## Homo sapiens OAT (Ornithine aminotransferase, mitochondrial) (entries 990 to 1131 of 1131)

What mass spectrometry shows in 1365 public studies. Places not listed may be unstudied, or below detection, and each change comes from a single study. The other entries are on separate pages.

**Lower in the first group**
  narciclasine (24 h) vs DMSO — human HMC3 microglial cells — 1.7-fold (n=3)
  miR-940 overexpression vs control pre-miR transfection — human HT-1080 fibrosarcoma cells — 1.8-fold (n=4)
  PRDX6 siRNA vs non-targeting siRNA, in senescent cells — ionizing radiation-induced senescent human hTERT RPE-1 cells — 1.6-fold (n=8)
  ulcer edge vs paired non-involved tissue — ileal biopsies from patients with Crohn's disease — 1.9-fold (n=8)
  day 7 vs day 0 of differentiation — human imBMEP-A immortalized bone marrow erythroid progenitor cells — 1.5-fold (n=8)
  Inflachromene (5 days) vs untreated — proliferative early-passage human IMR90 lung fibroblasts — 1.6-fold (n=3)
  Ngn2-induced neurons (18 days) vs hiPSCs — human hiPSC-derived Ngn2-induced neurons vs human hiPSCs — 1.5-fold (n=2)
  day 4 vs day 0 of neuronal differentiation — H9 human embryonic stem cells differentiating into induced neurons by NGN2 induction — 2.4-fold (n=2)
  day 6 vs day 0 of neuronal differentiation — H9 human embryonic stem cells differentiating into induced neurons by NGN2 induction — 3.5-fold (n=2)
  day 8 vs day 0 of neuronal differentiation — H9 human embryonic stem cells differentiating into induced neurons by NGN2 induction — 3.3-fold (n=2)
  day 10 vs day 0 of neuronal differentiation — H9 human embryonic stem cells differentiating into induced neurons by NGN2 induction — 3.1-fold (n=2)
  day 12 vs day 0 of neuronal differentiation — H9 human embryonic stem cells differentiating into induced neurons by NGN2 induction — 4.3-fold (n=2)
  day 7 of neuronal induction vs undifferentiated iPSCs — human iPSC-derived cells carrying doxycycline-inducible NGN2, cultured feeder-free — 3-fold (n=3)
  day 14 of neuronal induction vs undifferentiated iPSCs — human iPSC-derived cells carrying doxycycline-inducible NGN2, cultured feeder-free — 2.8-fold (n=3)
  passage 0 vs day 17 of differentiation — human induced pluripotent stem cells differentiated into keratinocytes in culture — 1.8-fold (n=5)
  day 3 of neuronal differentiation vs undifferentiated iPSCs — human KOLF2.1J iPSCs differentiated into neurons in culture — 2.7-fold (n=5)
  day 7 of neuronal differentiation vs undifferentiated iPSCs — human KOLF2.1J iPSCs differentiated into neurons in culture — 2-fold (n=5)
  day 10 of neuronal differentiation vs undifferentiated iPSCs — human KOLF2.1J iPSCs differentiated into neurons in culture — 1.6-fold (n=5)
  day 14 of neuronal differentiation vs undifferentiated iPSCs — human KOLF2.1J iPSCs differentiated into neurons in culture — 1.8-fold (n=5); this study has 2 more such comparisons
  day 3 vs day 0 of doxycycline-induced NGN3 differentiation — human NGN3-inducible iPSC-derived neurons (NGN3m line) differentiated in culture — 1.6-fold (n=3)
  HSV-1 (MOI 0.1, 5 days) vs mock infection — human iPSC-derived (KOLF2.1J) neurons differentiated for 21 days — 1.5-fold (n=3)
  HSV-1 (MOI 1, 5 days) vs mock infection — human iPSC-derived (KOLF2.1J) neurons differentiated for 21 days — 1.8-fold (n=3)
  chronic BRAF-inhibitor resistant vs parental, both DMSO-treated — human K029A melanoma cells — 1.8-fold (n=3)
  PMA vs untreated, in SNORD127-inactivated cells — human K562 cells with SNORD127 gene inactivated — 1.8-fold (n=3)
  PMA vs untreated, in SNORD91A-inactivated cells — human K562 cells with SNORD91A gene inactivated — 1.5-fold (n=4)
  MYLIP knockdown vs non-targeting control — lysosomes isolated by Lyso-IP from human K562 CRISPRi cells (total lysosomal extract) — 1.3-fold (n=3)
  chromophobe renal cell carcinoma tumour vs adjacent healthy kidney tissue — adjacent non-tumour kidney tissue from patients with chromophobe renal cell carcinoma — 7-fold (n=10)
  differentiation day 1 (24 h) vs proliferating myoblasts (day -1) — immortalized human KM155C25 skeletal muscle satellite cells — 1.8-fold (n=3)
  differentiation day 2 (48 h) vs proliferating myoblasts (day -1) — immortalized human KM155C25 skeletal muscle satellite cells — 2.2-fold (n=3)
  differentiation day 3 (72 h) vs proliferating myoblasts (day -1) — immortalized human KM155C25 skeletal muscle satellite cells — 2.6-fold (n=3)
  differentiation day 4 (96 h) vs proliferating myoblasts (day -1) — immortalized human KM155C25 skeletal muscle satellite cells — 2.7-fold (n=3)
  hepatocellular carcinoma tumor vs adjacent non-tumor tissue — liver tissue from patients with hepatocellular carcinoma — 4.1-fold (n=124)
  hepatocellular carcinoma tumor vs matched adjacent non-tumor tissue — liver tissue of hepatocellular carcinoma patients — 2-fold (n=8)
  lymphocyte-rich hepatocellular carcinoma vs adjacent normal tissue — formalin-fixed paraffin-embedded liver tissue from patients with hepatocellular carcinoma — 2.6-fold (n=13)
  LNCaP prostate cancer cells vs benign RWPE-1 cells, both in MEM — human LNCaP prostate cancer cells vs human RWPE-1 benign prostate epithelial cells — 6.4-fold (n=3)
  day 15 of differentiation vs day 0, wild type — human LUHMES cells differentiated towards neurons in culture — 1.5-fold (n=3)
  human plasma-like medium vs conventional DMEM, both in 2D culture — human MCF-7 breast cancer cells — 1.5-fold (n=4)
  IFNγ (250 U/ml, 48 h) vs untreated — human MD55A3 melanoma cells — 5.3-fold (n=2)
  CASP3 shRNA vs scrambled shRNA, 3 days after transduction — human MDA-MB-231 breast cancer cells — 1.3-fold (n=2)
  TR-57 (150 nM, 48 h) vs DMSO vehicle — human MDA-MB-231 triple-negative breast cancer cells — 2-fold (n=11)
  CPYPP (10 µM, 24 h) vs untreated — human MDA-MB-435 cells — 2.2-fold (n=2)
  100 nM crenolanib vs DMSO control — human MOLM-14 acute myeloid leukemia cells — 2.5-fold (n=3)
  crenolanib plus HPI-1 combination vs DMSO control — human MOLM-14 acute myeloid leukemia cells — 1.9-fold (n=3)
  IFN-γ (24 h) vs no IFN-γ, both with negative control siRNA — human NCI-H1944 lung adenocarcinoma cells — 1.6-fold (n=3)
  IFN-γ (48 h) vs no IFN-γ, both with negative control siRNA — human NCI-H1944 lung adenocarcinoma cells — 2.5-fold (n=3)
  IFN-γ (24 h) vs no IFN-γ, both with PTP4A1 siRNA — human NCI-H1944 lung adenocarcinoma cells — 1.4-fold (n=3)
  IFN-γ (48 h) vs no IFN-γ, both with PTP4A1 siRNA — human NCI-H1944 lung adenocarcinoma cells — 2-fold (n=3)
  neural progenitor cells vs pluripotent stem cells — neural progenitor cells differentiated from human induced pluripotent stem cells vs human induced pluripotent stem cells — 5.1-fold (n=6)
  day 21 neural stem cells vs day 0 iPSCs — 3D neural stem cell spheroids derived from human SBAD2 iPSCs by neural induction vs human SBAD2 induced pluripotent stem cells — 6.9-fold (n=5)
  PC3 prostate cancer cells vs benign RWPE-1 cells, both in MEM — human PC3 prostate cancer cells vs human RWPE-1 benign prostate epithelial cells — 1.6-fold (n=3)
  signet ring carcinoma cells vs non-cancerous epithelial cells — laser-microdissected cells from formalin-fixed prostate tissue of a patient with signet ring cell carcinoma — 3.7-fold (n=3)
  STAU1 knockdown vs control — human RD embryonal rhabdomyosarcoma cells — 2.1-fold (n=3)
  day 3 vs day 0 of neuronal induction, 2D culture — human ReNcell neural stem cells differentiated into neurons — 1.5-fold (n=2)
  palbociclib 6 days vs 2 days — human RPE1 cells arrested in G1 with palbociclib — 1.3-fold (n=3)
  rosiglitazone vs DMSO (8 days) — in vitro differentiated human SGBS adipocytes — 1.7-fold (n=3)
  differentiated vs undifferentiated, wild type — human SH-SY5Y neuroblastoma cells — 1.8-fold (n=3)
  2 days after wounding vs 1 day after wounding — full-thickness skin biopsies from leg wounds of healthy older adults — 1.5-fold (n=14)
  500 nM decitabine vs untreated — human SKOV3-IP1 ovarian cancer cells — 1.9-fold (n=3)
  periprosthetic joint infection vs non-infectious arthroplasty failure — sonicate fluid from arthroplasty components removed at revision surgery from people — 2.1-fold (n=24)
  4 days vs 0 min of differentiation — human pluripotent stem cells differentiating into cerebral organoids — 1.7-fold (n=4)
  8 days vs 0 min of differentiation — human pluripotent stem cells differentiating into cerebral organoids — 1.7-fold (n=4)
  oxaliplatin vs untreated, both with scramble siRNA — human SW620 colorectal cancer cells — 2.2-fold (n=3)
  oxaliplatin vs untreated, both with OGT knockdown — human SW620 colorectal cancer cells — 2.1-fold (n=3)
  TNF plus cycloheximide (24 h) vs before treatment — culture supernatant of human THP-1 cells — 3.3-fold (n=4)
  40 nM bis-HTE-dd-cGAMP for 18 h vs untreated — human THP-1 monocytic cells — 1.6-fold (n=4)
  DON vs untreated — human U1 promonocytic cells latently infected with HIV-1 — 1.4-fold (n=3)
  DON plus prostratin vs untreated — human U1 promonocytic cells latently infected with HIV-1 — 1.7-fold (n=3)
  DON vs untreated — human U937 promonocytic cells — 1.7-fold (n=3)
  DON plus prostratin vs untreated — human U937 promonocytic cells — 1.6-fold (n=3)
  TA shRNA knockdown vs no knockdown, both with doxycycline for 9 days — human WaGa Merkel cell carcinoma cells — 1.7-fold (n=3)
  TA shRNA knockdown vs wild type (10 days) — human WaGa Merkel cell carcinoma cells — 1.8-fold (n=3)

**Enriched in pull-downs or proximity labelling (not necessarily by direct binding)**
  CLN3-HA pull-down under starvation vs control pull-down — anti-HA immunoprecipitates from human ARPE19 cells with doxycycline-inducible CLN3-HA — 2.5-fold (n=3)
  IL-23alpha co-IP vs empty vector, both UV-irradiated — co-immunoprecipitates from transfected human cells — 2.3-fold (n=3)
  wild-type (0 h) CK1α pull-down vs CK1α knockout — anti-CK1α immunoprecipitates from human cultured cells — 2.2-fold (n=4)
  wild-type (2 h) CK1α pull-down vs CK1α knockout — anti-CK1α immunoprecipitates from human cultured cells — 2.2-fold (n=4)
  BirA*-GR pull-down vs BirA* alone, both with dexamethasone — BioID streptavidin pull-downs of BirA*-GR from human Flp-In T-REx 293 cells vs streptavidin pull-downs of BirA* control from human Flp-In T-REx 293 cells — 4.4-fold (n=2)
  BirA*-GR pull-down vs BirA* alone, both vehicle-treated — BioID streptavidin pull-downs of BirA*-GR from human Flp-In T-REx 293 cells vs streptavidin pull-downs of BirA* control from human Flp-In T-REx 293 cells — 3.1-fold (n=2)
  UXT BioID vs EGFP BioID, starvation — streptavidin pull-downs of BioID-labelled proteins from human Flp-In T-REx 293 cells — 2-fold (n=3)
  HA lysosome IP vs FLAG control IP, both DMSO-treated — lysosome immunoprecipitates (LysoIP, HA-tagged) from patient-derived glioblastoma stem-like cells vs FLAG-tag control immunoprecipitates from patient-derived glioblastoma stem-like cells — 4.3-fold (n=4)
  BioID2-CLUH vs GFP-BioID2 — streptavidin pull-downs of biotinylated proteins from human HCT116 cells — quantified only in BioID2-CLUH (n=3)
  HUWE1 pull-down vs IgG control, parental cells — immunoprecipitates from parental human HCT116 cells — quantified only in Parental HUWE1 IP (n=3)
  TOM20-miniTurbo BioID vs CPT1A-miniTurbo BioID control — streptavidin pull-downs of biotinylated proteins from human HCT116 cells expressing endogenous miniTurbo fusions — 2.6-fold (n=2)
  anti-p62 immunoprecipitation vs IgG control, parental cells with bafilomycin A1 — immunoprecipitates from human HCT116 colon carcinoma cells — quantified only in WT p62 BafA1 (n=4)
  PP1alpha pull-down vs GFP alone — Strep-Tactin pull-downs from human HEK293 Flp-In T-REx cells stably expressing Strep-HA tagged bait proteins — 2.9-fold (n=3)
  SH-SZT2 pull-down (starved) vs SH-GFP pull-down — anti-Strep pull-downs from human HEK293 Flp-In T-REx cells inducibly expressing SH-tagged bait — quantified only in SZT2 starved (n=6)
  GTPBP8-BirA* vs mitochondrial targeting sequence-BirA* control — streptavidin pull-downs of biotinylated proteins from mitochondria of human HEK293 Flp-In T-REx cells expressing BirA* fusions — 4.6-fold (n=3)
  GTPBP8 S124A-BirA* vs mitochondrial targeting sequence-BirA* control — streptavidin pull-downs of biotinylated proteins from mitochondria of human HEK293 Flp-In T-REx cells expressing BirA* fusions — 5-fold (n=3)
  MTS-APEX2 labelling pull-down vs negative control — streptavidin pull-downs of biotin-labelled proteins from human HEK293 cells expressing mitochondrial matrix-targeted APEX2 — 21-fold (n=3)
  HA-NS1 (F103/M106, G184) pull-down vs untransfected control — anti-HA pull-downs from human HEK293T cells — 4.8-fold (n=4)
  AIFM1-HA pull-down vs mock — anti-HA pull-downs from human HEK293T AIFM1 knockout cells — quantified only in AIFM1-HA (n=4)
  E6AP-Ub conjugate pull-down vs empty beads — Strep-Tactin XT pull-downs from human HEK293T cell lysate — quantified only in E6AP-Ub bait (n=3)
  E6AP-Ub conjugate pull-down vs ubiquitin bait pull-down — Strep-Tactin XT pull-downs from human HEK293T cell lysate — 5-fold (n=3)
  MBD3-3xFLAG pull-down vs untagged control pull-down — anti-FLAG pull-downs from nuclear extract of human induced pluripotent stem cells — quantified only in MBD3-FLAG (n=3)
  D-DAM21 pull-down vs L-DAM21 pull-down — streptavidin pull-downs with biotinylated monobodies from human K562 cell lysate — quantified only in D-DAM21 (n=3)
  Flag-UBL3 pull-down vs Flag empty vector — anti-FLAG pull-downs from human MDA-MB-231 cells — 15-fold (n=3)
  Flag-UBL3 pull-down vs Flag-UBL3 C113/114A mutant pull-down — anti-FLAG pull-downs from human MDA-MB-231 cells — 12-fold (n=3)
  HA-FLAG-CCNF pull-down vs HA-FLAG-TBC1D7 pull-down — anti-HA pull-downs from human SH-SY5Y cells stably expressing HA-FLAG-tagged proteins — 5.8-fold (n=3)
  probe 2 vs Navtemadlin alone without probe — streptavidin-enriched proteins from human SJSA-1 cells photo-crosslinked with clickable probes — quantified only in Probe 2 (n=4)
  OB-b3 probe vs parent compound OB-b alone — streptavidin-type (NeutrAvidin) enrichment of probe-labelled proteins from human SJSA-1 cells — quantified only in probe (n=4)
  Env BioID vs negative control — BioID proximity-labelled proteins from human T-REx HEK293 cells — 10-fold (n=4)
  NS2A BioID vs negative control — BioID proximity-labelled proteins from human T-REx HEK293 cells — 18-fold (n=3)
  NS2B BioID vs negative control — BioID proximity-labelled proteins from human T-REx HEK293 cells — 11-fold (n=4)
  NS4A BioID vs negative control — BioID proximity-labelled proteins from human T-REx HEK293 cells — 9.9-fold (n=4); this study has 2 more such comparisons

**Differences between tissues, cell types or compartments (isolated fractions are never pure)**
  embryonal carcinoma cells vs foreskin fibroblasts — Homo sapiens — 2.6-fold higher (n=3)
  density fraction 4 (endo-lysosomal-enriched EVs) vs fraction 1 (plasma membrane-enriched EVs) — extracellular vesicles isolated by density gradient from postmortem brain tissue of individuals with Alzheimer's disease — 1.6-fold lower (n=8)
  density fraction 7 (mitochondria-enriched EVs) vs fraction 4 (endo-lysosomal-enriched EVs) — extracellular vesicles isolated by density gradient from postmortem brain tissue of individuals with Alzheimer's disease — 3.7-fold higher (n=8)
  density fraction 8 vs fraction 1 — extracellular vesicles isolated by density gradient from postmortem brain tissue of individuals with Alzheimer's disease — 3.3-fold higher (n=5)
  immune-enriched vs tumor-enriched cellular neighborhood — archival FFPE triple-negative breast cancer tissue, laser-microdissected cellular neighborhoods — 2.3-fold lower (n=4)
  membrane/organelle fraction vs cytosol, resting cells — Homo sapiens CD4+ T cells — 7.4-fold higher (n=3)
  nucleus vs cytoplasm in mock-infected cells — Homo sapiens cultured cells — 12-fold lower (n=4)
  embryonic stem cells vs foreskin fibroblasts — Homo sapiens — 1.7-fold higher (n=3)
  fibroblasts vs iPSCs — Homo sapiens — 1.5-fold lower (n=3)
  foreskin fibroblasts vs HS980 embryonic stem cells — Homo sapiens — 1.4-fold lower (n=3)
  nuclear vs cytoplasmic fraction, mock-infected — Homo sapiens foreskin fibroblasts — 9.7-fold lower (n=3)
  nuclear fraction vs cytoplasmic fraction — Homo sapiens HEK293F cells — 15-fold lower (n=4)
  microsomes vs cell lysate — human HEK293T cells expressing cleavable epitope-tagged REEP5 — 2.8-fold lower (n=3)
  microsomes vs cell lysate — human HEK293T cells expressing cleavable epitope-tagged SEC61b — 3-fold lower (n=3)
  HepG2 cells vs PH5CH hepatocytes — Homo sapiens — 1.6-fold lower (n=3)
  HT-29 cells vs iPSCs — Homo sapiens — 3-fold lower (n=3)
  Huh-7 Lunet hepatoma cells vs HEK293 cells — Homo sapiens — 1.6-fold lower (n=4)
  neurites vs somata, wild-type ZNF804A — Homo sapiens iPSC-derived cortical neurons — 1.9-fold lower (n=5)
  30,000 g pellet vs 10,000 g pellet — extracellular vesicles from conditioned medium of human Jurkat cells — 5.4-fold lower (n=3)
  100,000 g pellet vs 10,000 g pellet — extracellular vesicles from conditioned medium of human Jurkat cells — 15-fold lower (n=3)
  KURAMOCHI vs OVSAHO cells — Homo sapiens — 1.8-fold lower (n=6)
  KURAMOCHI vs CAOV3 cells — Homo sapiens — 1.9-fold lower (n=6)
  low-density vs normal-density neutrophils, both from G-CSF-treated donors — Homo sapiens — 2.9-fold higher (n=6)
  MCF-7 vs HEK293 cells — Homo sapiens — 5.7-fold lower (n=3)
  MoVes vs small EVs — extracellular vesicles from human MDA-MB-231 breast cancer cells — 10-fold higher (n=3)
  nucleus vs whole cell input — human neural stem cells — 3.8-fold lower (n=4)
  nucleus vs cytosol — human neural stem cells — 4.5-fold lower (n=4)
  hSYN1::dTomato+ neurons vs SOX2::EGFP+ progenitors at day 40 — Homo sapiens — 1.3-fold higher (n=3)
  ductal organoids vs exocrine tissue — Homo sapiens — 5.4-fold higher (n=2)
  islets vs exocrine tissue, non-pregnant — Homo sapiens — 1.6-fold higher (n=6)
  stroma vs tumor epithelium — Homo sapiens — 1.7-fold higher (n=15)
  RS4;11 B-ALL cells vs EBV B lymphoblastoid cells — Homo sapiens cell surface — 4.2-fold higher (n=3)
  SCC-25 cells vs HSC-6 cells — Homo sapiens — 1.6-fold lower (n=3)
  small extracellular vesicles vs cell lysate — human SW480 colorectal cancer cells — quantified only in SW480 lysate (n=3)
  small membrane-bound remnants vs cell lysate — human SW480 colorectal cancer cells — 5-fold lower (n=3)
  small membrane-bound remnants vs cell lysate — human SW620 colorectal cancer cells — 5.4-fold lower (n=3)
  extracellular vesicles vs whole cell lysate — Homo sapiens trophectoderm stem cells — 2.4-fold lower (n=6)

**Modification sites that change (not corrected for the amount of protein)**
  K155 acetylation (P04181): HDAC3 knockout with catalytically inactive HDAC3 vs wild type — human HAP1 cells — 1.8-fold lower (n=3)
  K77 acetylation (P04181): MS-275 (3 µM, 24 h) vs untreated — human HAP1 cells — 1.3-fold higher (n=3)